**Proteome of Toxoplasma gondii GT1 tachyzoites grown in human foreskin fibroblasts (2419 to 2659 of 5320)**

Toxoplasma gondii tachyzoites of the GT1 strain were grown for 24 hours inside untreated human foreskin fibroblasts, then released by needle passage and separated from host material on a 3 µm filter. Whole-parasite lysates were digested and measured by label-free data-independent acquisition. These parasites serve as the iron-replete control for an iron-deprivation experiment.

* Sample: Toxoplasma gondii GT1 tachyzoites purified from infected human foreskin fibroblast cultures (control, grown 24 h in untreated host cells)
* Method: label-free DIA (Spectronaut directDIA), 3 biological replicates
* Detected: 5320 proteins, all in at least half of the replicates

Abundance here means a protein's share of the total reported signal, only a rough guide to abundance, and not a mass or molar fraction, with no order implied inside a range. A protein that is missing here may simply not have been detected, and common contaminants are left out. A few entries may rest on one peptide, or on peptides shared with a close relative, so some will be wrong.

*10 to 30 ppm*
symbol	accession	protein_name
TGGT1_202610	transcript=TGGT1_202610-t26_1	protein phosphatase 2C domain-containing protein
TGGT1_202690	transcript=TGGT1_202690-t26_1	DNA-directed RNA polymerase II RPB9
TGGT1_202890	transcript=TGGT1_202890-t26_1	hypothetical protein
TGGT1_206380	transcript=TGGT1_206380-t26_1	hypothetical protein
TGGT1_206490	transcript=TGGT1_206490-t26_1	ICE family protease (caspase) p20 domain-containing protein
TGGT1_206640	transcript=TGGT1_206640-t26_1	hypothetical protein
TGGT1_207130	transcript=TGGT1_207130-t26_1	SAG-related sequence SRS49A
TGGT1_207140	transcript=TGGT1_207140-t26_1	SAG-related sequence SRS49B
TGGT1_208390	transcript=TGGT1_208390-t26_1	hypothetical protein
TGGT1_208490	transcript=TGGT1_208490-t26_1	hypothetical protein
TGGT1_208730	transcript=TGGT1_208730-t26_1	putative microneme protein
TGGT1_208740	transcript=TGGT1_208740-t26_1	putative microneme protein
TGGT1_208750	transcript=TGGT1_208750-t26_1	RWD domain-containing protein
TGGT1_209620	transcript=TGGT1_209620-t26_1	eukaryotic aspartyl protease superfamily protein
TGGT1_209880	transcript=TGGT1_209880-t26_1	putative glutamic acid-rcih protein
TGGT1_210778	transcript=TGGT1_210778-t26_1	hemimethylated DNA binding domain-containing protein
TGGT1_210810	transcript=TGGT1_210810-t26_1	hypothetical protein
TGGT1_211390	transcript=TGGT1_211390-t26_1	hypothetical protein
TGGT1_211440	transcript=TGGT1_211440-t26_1	hypothetical protein
TGGT1_211700	transcript=TGGT1_211700-t26_1	hypothetical protein
TGGT1_212150	transcript=TGGT1_212150-t26_1	hypothetical protein
TGGT1_212770	transcript=TGGT1_212770-t26_1	hypothetical protein
TGGT1_212850	transcript=TGGT1_212850-t26_1	hypothetical protein
TGGT1_212930	transcript=TGGT1_212930-t26_1	NifU family domain-containing protein
TGGT1_213660	transcript=TGGT1_213660-t26_1	zinc finger (CCCH type) motif-containing protein
TGGT1_213680	transcript=TGGT1_213680-t26_1	MmgE/PrpD family protein
TGGT1_213930	transcript=TGGT1_213930-t26_1	3' exoribonuclease family, domain 1 domain-containing protein
TGGT1_214340	transcript=TGGT1_214340-t26_1	hypothetical protein
TGGT1_214470	transcript=TGGT1_214470-t26_1	Ulp1 protease family, C-terminal catalytic domain-containing protein
TGGT1_214500	transcript=TGGT1_214500-t26_1	ankyrin repeat-containing protein
TGGT1_214620	transcript=TGGT1_214620-t26_1	putative hypoxia- inducible factor prolyl hydroxylase (phd2)
TGGT1_215160	transcript=TGGT1_215160-t26_1	hypothetical protein
TGGT1_216130	transcript=TGGT1_216130-t26_1	putative ubiquitin conjugating enzyme E2
TGGT1_217440	transcript=TGGT1_217440-t26_1	HCNGP family protein
TGGT1_217900	transcript=TGGT1_217900-t26_1	hypothetical protein
TGGT1_218200	transcript=TGGT1_218200-t26_1	UDP-sugar pyrophospharylase
TGGT1_218950	transcript=TGGT1_218950-t26_1	hypothetical protein
TGGT1_219125	transcript=TGGT1_219125-t26_1	hypothetical protein
TGGT1_219210	transcript=TGGT1_219210-t26_1	ankyrin repeat-containing protein
TGGT1_219760	transcript=TGGT1_219760-t26_1	N-acetyltransferase family protein
TGGT1_219790B	transcript=TGGT1_219790B-t26_1	pre-mRNA processing factor PRP3
TGGT1_219832	transcript=TGGT1_219832-t26_1	cyclin-dependent kinase regulatory subunit protein
TGGT1_220110	transcript=TGGT1_220110-t26_1	hypothetical protein
TGGT1_220200	transcript=TGGT1_220200-t26_1	hypothetical protein
TGGT1_221190	transcript=TGGT1_221190-t26_1	putative mrna cleavage factor family protein
TGGT1_221200A	transcript=TGGT1_221200A-t26_1	CW-type Zinc Finger protein
TGGT1_221200B	transcript=TGGT1_221200B-t26_1	CW-type Zinc Finger protein
TGGT1_221610	transcript=TGGT1_221610-t26_1	ubiquitin carboxyl-terminal hydrolase
TGGT1_221630	transcript=TGGT1_221630-t26_1	hypothetical protein
TGGT1_222140	transcript=TGGT1_222140-t26_1	DEAD/DEAH box helicase domain-containing protein
TGGT1_223270	transcript=TGGT1_223270-t26_1	hypothetical protein
TGGT1_223510	transcript=TGGT1_223510-t26_1	hypothetical protein
TGGT1_223600	transcript=TGGT1_223600-t26_1	hypothetical protein
TGGT1_224200	transcript=TGGT1_224200-t26_1	tRNA pseudouridine synthase
TGGT1_224220	transcript=TGGT1_224220-t26_1	serine/threonine-protein phosphatase PP2A catalytic subunit
TGGT1_224600	transcript=TGGT1_224600-t26_1	GTP binding protein
TGGT1_224920	transcript=TGGT1_224920-t26_1	hypothetical protein
TGGT1_225800	transcript=TGGT1_225800-t26_1	iron-sulfur assembly ATPase
TGGT1_226060	transcript=TGGT1_226060-t26_1	transmembrane amino acid transporter protein
TGGT1_226080A	transcript=TGGT1_226080A-t26_1	polyA polymerase
TGGT1_226350	transcript=TGGT1_226350-t26_1	hypothetical protein
TGGT1_226710	transcript=TGGT1_226710-t26_1	hypothetical protein
TGGT1_226780	transcript=TGGT1_226780-t26_1	zinc finger, C3HC4 type (RING finger) domain-containing protein
TGGT1_227820	transcript=TGGT1_227820-t26_1	hypothetical protein
TGGT1_227990	transcript=TGGT1_227990-t26_1	hypothetical protein
TGGT1_228460	transcript=TGGT1_228460-t26_1	hypothetical protein
TGGT1_228760	transcript=TGGT1_228760-t26_1	hypothetical protein
TGGT1_229790	transcript=TGGT1_229790-t26_1	hypothetical protein
TGGT1_229940	transcript=TGGT1_229940-t26_1	putative cyclophilin
TGGT1_230590	transcript=TGGT1_230590-t26_1	chitobiosyldiphosphodolichol beta-mannosyltransferase
TGGT1_230700	transcript=TGGT1_230700-t26_1	hypothetical protein
TGGT1_230710	transcript=TGGT1_230710-t26_1	cell division protein CDC48
TGGT1_230860	transcript=TGGT1_230860-t26_1	hypothetical protein
TGGT1_230890	transcript=TGGT1_230890-t26_1	PHD-finger domain-containing protein
TGGT1_230910	transcript=TGGT1_230910-t26_1	hypothetical protein
TGGT1_231380	transcript=TGGT1_231380-t26_1	DNA-directed RNA polymerase II RPB4
TGGT1_231460	transcript=TGGT1_231460-t26_1	hypothetical protein
TGGT1_232120	transcript=TGGT1_232120-t26_1	hypothetical protein
TGGT1_232310	transcript=TGGT1_232310-t26_1	endonuclease/exonuclease/phosphatase family protein
TGGT1_232390	transcript=TGGT1_232390-t26_1	18S rRNA biogenesis protein RCL1 protein
TGGT1_232620	transcript=TGGT1_232620-t26_1	hypothetical protein
TGGT1_233930	transcript=TGGT1_233930-t26_1	CAF1 family ribonuclease
TGGT1_234930	transcript=TGGT1_234930-t26_1	SAG-related sequence SRS43
TGGT1_235660	transcript=TGGT1_235660-t26_1	hypothetical protein
TGGT1_235740	transcript=TGGT1_235740-t26_1	hypothetical protein
TGGT1_235980	transcript=TGGT1_235980-t26_1	ARIADNE family protein
TGGT1_236620	transcript=TGGT1_236620-t26_1	protein kinase (incomplete catalytic triad)
TGGT1_237260	transcript=TGGT1_237260-t26_1	Coiled-coil domain containing 124 family protein
TGGT1_238380	transcript=TGGT1_238380-t26_1	hypothetical protein
TGGT1_238940	transcript=TGGT1_238940-t26_1	putative GDP mannose 4,6-dehydratase
TGGT1_239070	transcript=TGGT1_239070-t26_1	hypothetical protein
TGGT1_239710	transcript=TGGT1_239710-t26_1	phosphomannomutase
TGGT1_240250	transcript=TGGT1_240250-t26_1	macro domain-containing protein
TGGT1_240830	transcript=TGGT1_240830-t26_1	hydrolase, alpha/beta fold family protein
TGGT1_241240	transcript=TGGT1_241240-t26_1	hypothetical protein
TGGT1_241830	transcript=TGGT1_241830-t26_1	peptidyl-prolyl cis-trans isomerase
TGGT1_242030	transcript=TGGT1_242030-t26_1	hypothetical protein
TGGT1_242270	transcript=TGGT1_242270-t26_1	hypothetical protein
TGGT1_242460	transcript=TGGT1_242460-t26_1	mitochondrial carrier superfamily protein
TGGT1_242680	transcript=TGGT1_242680-t26_1	ribosomal protein RPL24e
TGGT1_242730	transcript=TGGT1_242730-t26_1	guanylate kinase family protein
TGGT1_242780	transcript=TGGT1_242780-t26_1	hypothetical protein
TGGT1_244700	transcript=TGGT1_244700-t26_1	NAD(+)/NADH kinase domain-containing protein
TGGT1_244910	transcript=TGGT1_244910-t26_1	MIZ/SP-RING zinc finger domain-containing protein
TGGT1_245432	transcript=TGGT1_245432-t26_1	hypothetical protein
TGGT1_246030	transcript=TGGT1_246030-t26_1	mediator complex subunit MED17
TGGT1_246630	transcript=TGGT1_246630-t26_1	DNA-directed RNA polymerase I RPA43
TGGT1_247020	transcript=TGGT1_247020-t26_1	putative high mobility group protein b1
TGGT1_247250	transcript=TGGT1_247250-t26_1	
TGGT1_248100	transcript=TGGT1_248100-t26_1	synaptobrevin protein
TGGT1_248200	transcript=TGGT1_248200-t26_1	putative ribosomal RNA (adenine(1779)-N(6)/adenine(1780)-N(6))- dimethyltransferase
TGGT1_248420	transcript=TGGT1_248420-t26_1	hypothetical protein
TGGT1_248680	transcript=TGGT1_248680-t26_1	hypothetical protein
TGGT1_248830	transcript=TGGT1_248830-t26_1	phosphoinositide phospholipase PIPLC
TGGT1_249260	transcript=TGGT1_249260-t26_1	putative cell-cycle-associated protein kinase CDK
TGGT1_249310	transcript=TGGT1_249310-t26_1	hypothetical protein
TGGT1_249710	transcript=TGGT1_249710-t26_1	Parkinson disease 7 domain containing 1 family protein
TGGT1_251480	transcript=TGGT1_251480-t26_1	DEAD/DEAH box helicase domain-containing protein
TGGT1_251770	transcript=TGGT1_251770-t26_1	hypothetical protein
TGGT1_251840	transcript=TGGT1_251840-t26_1	hypothetical protein
TGGT1_253140	transcript=TGGT1_253140-t26_1	hypothetical protein
TGGT1_253170	transcript=TGGT1_253170-t26_1	putative zinc carboxypeptidase
TGGT1_253380	transcript=TGGT1_253380-t26_1	AP2 domain transcription factor AP2III-2
TGGT1_253890	transcript=TGGT1_253890-t26_1	peptidase M16 inactive domain-containing protein
TGGT1_253910	transcript=TGGT1_253910-t26_1	hypothetical protein
TGGT1_253940	transcript=TGGT1_253940-t26_1	CAM Kinase family, incomplete catalytic triad
TGGT1_254010	transcript=TGGT1_254010-t26_1	serine carboxypeptidase s28 protein
TGGT1_254060	transcript=TGGT1_254060-t26_1	SAG-related sequence SRS14A
TGGT1_254220	transcript=TGGT1_254220-t26_1	hypothetical protein
TGGT1_254410	transcript=TGGT1_254410-t26_1	putative protein phosphatase 2C
TGGT1_254600	transcript=TGGT1_254600-t26_1	ubiquitin family protein
TGGT1_255880	transcript=TGGT1_255880-t26_1	hypothetical protein
TGGT1_256920	transcript=TGGT1_256920-t26_1	phosphatidylinositol-4-phosphate 5-Kinase
TGGT1_257070	transcript=TGGT1_257070-t26_1	hypothetical protein
TGGT1_257430	transcript=TGGT1_257430-t26_1	hypothetical protein
TGGT1_258000	transcript=TGGT1_258000-t26_1	hypothetical protein
TGGT1_258160	transcript=TGGT1_258160-t26_1	carbohydrate kinase
TGGT1_258832	transcript=TGGT1_258832-t26_1	Vps52 / Sac2 family protein
TGGT1_259830	transcript=TGGT1_259830-t26_1	diacylglycerol kinase catalytic domain-containing protein
TGGT1_259940	transcript=TGGT1_259940-t26_1	hypothetical protein
TGGT1_260510	transcript=TGGT1_260510-t26_1	ubiquitin thioesterase otubain-like family protein
TGGT1_261510	transcript=TGGT1_261510-t26_1	hypothetical protein
TGGT1_261960	transcript=TGGT1_261960-t26_1	hypothetical protein
TGGT1_262460	transcript=TGGT1_262460-t26_1	hypothetical protein
TGGT1_262560	transcript=TGGT1_262560-t26_1	hypothetical protein
TGGT1_263150	transcript=TGGT1_263150-t26_1	tetratricopeptide repeat-containing protein
TGGT1_263560	transcript=TGGT1_263560-t26_1	hypothetical protein
TGGT1_263660	transcript=TGGT1_263660-t26_1	hypothetical protein
TGGT1_264130	transcript=TGGT1_264130-t26_1	hypothetical protein
TGGT1_264600	transcript=TGGT1_264600-t26_1	hypothetical protein
TGGT1_264990	transcript=TGGT1_264990-t26_1	hypothetical protein
TGGT1_265870B	transcript=TGGT1_265870B-t26_1	pantoate-beta-alanine ligase
TGGT1_266140	transcript=TGGT1_266140-t26_1	peptidase, M50 family protein
TGGT1_266450	transcript=TGGT1_266450-t26_1	lysine decarboxylase family protein
TGGT1_266470	transcript=TGGT1_266470-t26_1	hypothetical protein
TGGT1_266810	transcript=TGGT1_266810-t26_1	hypothetical protein
TGGT1_267300	transcript=TGGT1_267300-t26_1	hypothetical protein
TGGT1_267450	transcript=TGGT1_267450-t26_1	alpha-tubulin suppressor protein
TGGT1_268640	transcript=TGGT1_268640-t26_1	BING4CT (NUC141) domain-containing protein
TGGT1_268750	transcript=TGGT1_268750-t26_1	putative peptidyl-prolyl cis-trans isomerase E
TGGT1_268990	transcript=TGGT1_268990-t26_1	hypothetical protein
TGGT1_269000	transcript=TGGT1_269000-t26_1	ABC transporter family protein
TGGT1_269340	transcript=TGGT1_269340-t26_1	hypothetical protein
TGGT1_269410	transcript=TGGT1_269410-t26_1	hypothetical protein
TGGT1_270540	transcript=TGGT1_270540-t26_1	Trm112p family domain-containing protein
TGGT1_271360	transcript=TGGT1_271360-t26_1	hypothetical protein
TGGT1_272370	transcript=TGGT1_272370-t26_1	hypothetical protein
TGGT1_272670	transcript=TGGT1_272670-t26_1	peptidase family M3 protein
TGGT1_273840	transcript=TGGT1_273840-t26_1	brix domain-containing protein
TGGT1_277790	transcript=TGGT1_277790-t26_1	hypothetical protein
TGGT1_278370	transcript=TGGT1_278370-t26_1	Toxoplasma gondii family A protein
TGGT1_278630	transcript=TGGT1_278630-t26_1	tetratricopeptide repeat-containing protein
TGGT1_278670	transcript=TGGT1_278670-t26_1	ubiquitin-conjugating enzyme subfamily protein
TGGT1_278740	transcript=TGGT1_278740-t26_1	diaminopimelate decarboxylase
TGGT1_278900	transcript=TGGT1_278900-t26_1	putative protein kinase
TGGT1_279430	transcript=TGGT1_279430-t26_1	cwf18 pre-mRNA splicing factor protein
TGGT1_280400	transcript=TGGT1_280400-t26_1	hypothetical protein
TGGT1_281380	transcript=TGGT1_281380-t26_1	hypothetical protein
TGGT1_281490	transcript=TGGT1_281490-t26_1	putative glutamine amidotransferase subunit pdxt
TGGT1_285750	transcript=TGGT1_285750-t26_1	6,7-dihydropteridine reductase
TGGT1_286240	transcript=TGGT1_286240-t26_1	putative kelch repeat protein
TGGT1_286560	transcript=TGGT1_286560-t26_1	U6 snRNA-associated Sm family protein
TGGT1_287230	transcript=TGGT1_287230-t26_1	inorganic anion transporter, sulfate permease (SulP) family protein
TGGT1_288350	transcript=TGGT1_288350-t26_1	hypothetical protein
TGGT1_288450	transcript=TGGT1_288450-t26_1	aldehyde dehydrogenase (NAD) family protein
TGGT1_288840	transcript=TGGT1_288840-t26_1	hypothetical protein
TGGT1_289010	transcript=TGGT1_289010-t26_1	RNA recognition motif-containing protein
TGGT1_289050	transcript=TGGT1_289050-t26_1	putative FIKK kinase
TGGT1_289320	transcript=TGGT1_289320-t26_1	putative casein kinase I
TGGT1_289510	transcript=TGGT1_289510-t26_1	hypothetical protein
TGGT1_289820	transcript=TGGT1_289820-t26_1	TBC domain-containing protein
TGGT1_290910	transcript=TGGT1_290910-t26_1	hypothetical protein
TGGT1_291620	transcript=TGGT1_291620-t26_1	hypothetical protein
TGGT1_291630	transcript=TGGT1_291630-t26_1	hypothetical protein
TGGT1_292055	transcript=TGGT1_292055-t26_1	calcium dependent protein kinase CDPK8
TGGT1_292300	transcript=TGGT1_292300-t26_1	DNA-directed RNA polymerase III RPC8
TGGT1_292320	transcript=TGGT1_292320-t26_1	hypothetical protein
TGGT1_293170	transcript=TGGT1_293170-t26_1	hypothetical protein
TGGT1_294290	transcript=TGGT1_294290-t26_1	
TGGT1_294420	transcript=TGGT1_294420-t26_1	programmed cell death protein 2, c-terminal domain-containing protein
TGGT1_295090	transcript=TGGT1_295090-t26_1	hypothetical protein
TGGT1_295410	transcript=TGGT1_295410-t26_1	transcription initiation factor TFIID complex subunit TAF6
TGGT1_295658	transcript=TGGT1_295658-t26_1	zinc finger in N-recognin protein
TGGT1_297245	transcript=TGGT1_297245-t26_1	transporter, major facilitator family protein
TGGT1_299030	transcript=TGGT1_299030-t26_1	RNA recognition motif 2 protein
TGGT1_299130	transcript=TGGT1_299130-t26_1	hypothetical protein
TGGT1_299670	transcript=TGGT1_299670-t26_1	hypothetical protein
TGGT1_300150	transcript=TGGT1_300150-t26_1	hypothetical protein
TGGT1_301450	transcript=TGGT1_301450-t26_1	FG-GAP repeat-containing protein
TGGT1_304720	transcript=TGGT1_304720-t26_1	hypothetical protein
TGGT1_305120	transcript=TGGT1_305120-t26_1	transporter, solute:sodium symporter (SSS) family protein
TGGT1_305260	transcript=TGGT1_305260-t26_1	hypothetical protein
TGGT1_305790	transcript=TGGT1_305790-t26_1	hypothetical protein
TGGT1_306410	transcript=TGGT1_306410-t26_1	hypothetical protein
TGGT1_307010	transcript=TGGT1_307010-t26_1	histone lysine demethylase JMJC1/KDM5D/JARID1D
TGGT1_307650	transcript=TGGT1_307650-t26_1	uracil-DNA glycosylase
TGGT1_310118	transcript=TGGT1_310118-t26_1	hypothetical protein
TGGT1_310300	transcript=TGGT1_310300-t26_1	hypothetical protein
TGGT1_310370	transcript=TGGT1_310370-t26_1	hypothetical protein
TGGT1_310380	transcript=TGGT1_310380-t26_1	brix domain containing protein
TGGT1_312220	transcript=TGGT1_312220-t26_1	putative mitochondrial inner membrane translocase subunit TIM17
TGGT1_313180	transcript=TGGT1_313180-t26_1	putative cell-cycle-associated protein kinase PRP4
TGGT1_313280	transcript=TGGT1_313280-t26_1	WD domain, G-beta repeat-containing protein
TGGT1_313780	transcript=TGGT1_313780-t26_1	hypothetical protein
TGGT1_314000	transcript=TGGT1_314000-t26_1	putative peptide methionine sulfoxide reductase msrB
TGGT1_314020	transcript=TGGT1_314020-t26_1	hypothetical protein
TGGT1_314875	transcript=TGGT1_314875-t26_1	RIC1 protein
TGGT1_314900	transcript=TGGT1_314900-t26_1	LisH protein
TGGT1_315720	transcript=TGGT1_315720-t26_1	Smg-4/UPF3 family protein
TGGT1_315920	transcript=TGGT1_315920-t26_1	DNA-directed RNA polymerase II RPB11A
TGGT1_315940	transcript=TGGT1_315940-t26_1	putative rhoptry protein
TGGT1_316100	transcript=TGGT1_316100-t26_1	queuine trna-ribosyltransferase domain-containing protein
TGGT1_316350	transcript=TGGT1_316350-t26_1	hypothetical protein
TGGT1_316650	transcript=TGGT1_316650-t26_1	hypothetical protein
TGGT1_316730	transcript=TGGT1_316730-t26_1	Sma protein
TGGT1_318150	transcript=TGGT1_318150-t26_1	transporter, major facilitator family protein
TGGT1_319620	transcript=TGGT1_319620-t26_1	hypothetical protein
TGGT1_319900	transcript=TGGT1_319900-t26_1	hypothetical protein
TGGT1_321410	transcript=TGGT1_321410-t26_1	hypothetical protein
TGGT1_321480	transcript=TGGT1_321480-t26_1	SAG-related sequence SRS12B
TGGT1_363940	transcript=TGGT1_363940-t26_1	putative transmembrane protein